pdhR – Pyruvate dehydrogenase complex repressor in Escherichia coli

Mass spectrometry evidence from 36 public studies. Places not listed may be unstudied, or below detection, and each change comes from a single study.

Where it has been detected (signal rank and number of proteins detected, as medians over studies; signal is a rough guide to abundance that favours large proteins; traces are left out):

• cultured cells (Escherichia coli with Escherichia virus T7)  no. 1000 of 2700 (1 study)
• cultured cells  no. 1200 of 2100 (27 studies, middle half 1000 to 1400)
• biofilm  no. 1600 of 2500 (1 study)
• cultured cells (Escherichia coli with Escherichia phage hildybeyeler)  no. 1500 of 2400 (1 study)

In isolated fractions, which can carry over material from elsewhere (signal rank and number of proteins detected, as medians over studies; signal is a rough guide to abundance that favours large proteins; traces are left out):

• cultured cells, 50S ribosomal subunits  no. 140 of 560 (1 study)
• cultured cells, soluble high molecular weight fraction  no. 480 of 1800 (1 study)

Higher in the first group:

• uropathogenic Escherichia coli CFT073 cells grown in MOPS glucose minimal medium; aerobic vs anaerobic growth, wild type: 2.1-fold (n=3)
• Escherichia coli K-12 MG1655 cells grown in MOPS glucose minimal medium; aerobic vs anaerobic growth, wild type: 1.9-fold (n=3)
• Escherichia coli K-12 MG1655 cultures; 5x rnpA49 amplification vs rnpA49 parent, both at 40 C: 2.5-fold (n=2)
• Escherichia coli BW25113 cells grown in M9 minimal medium; glucose plus casamino acids vs glucose only, wild type: 1.9-fold (n=3)
• Escherichia coli BW25113 cells grown in M9 minimal medium; glucose plus casamino acids vs glucose only, argR deletion: 2.1-fold (n=3)
• human SNU-C5 colorectal cancer cells; EPEC-1 TirAA infection (2 h) vs uninfected: 11-fold (n=2)

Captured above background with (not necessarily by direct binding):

• pull-downs from Escherichia coli MG1655 lysate with immobilized DXPS-ABP 1 adducts; DXPS-ABP 1 adduct pull-down vs biotin control: 2.5-fold (n=3, technical repeats)